**Os11g0687100 protein (LOC_Os11g45990) in Oryza sativa**

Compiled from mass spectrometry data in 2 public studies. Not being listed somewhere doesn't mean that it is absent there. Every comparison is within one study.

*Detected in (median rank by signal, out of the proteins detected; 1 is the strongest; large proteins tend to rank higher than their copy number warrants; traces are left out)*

• shoot [rank 1000 of 4300 (1 study)]
• shoot (Oryza sativa with Rhizoctonia solani) [rank 1200 of 4300 (1 study)]
• leaf (Oryza sativa with Magnaporthe oryzae) [rank 1000 of 1600 (1 study)]